Title: Bacteroides thetaiotaomicron BT_2091 (Methylmalonyl-CoA mutase small subunit)

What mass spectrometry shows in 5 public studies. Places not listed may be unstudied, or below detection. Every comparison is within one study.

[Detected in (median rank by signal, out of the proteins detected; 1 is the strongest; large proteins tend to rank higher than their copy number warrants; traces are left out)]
  cultured cells (Bacteroides thetaiotaomicron with Agathobacter rectalis)  rank 290 of 2000 (1 study)
  cultured cells  rank 320 of 1900 (4 studies, 190 to 410)

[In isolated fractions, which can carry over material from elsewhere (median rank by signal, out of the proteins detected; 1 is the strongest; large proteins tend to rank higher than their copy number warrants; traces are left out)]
  cultured cells, membranes  rank 810 of 3200 (1 study)

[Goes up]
  mucin vs glucose as sole carbon source — Bacteroides thetaiotaomicron VPI-5482 cultures in minimal medium — 1.5x (n=3)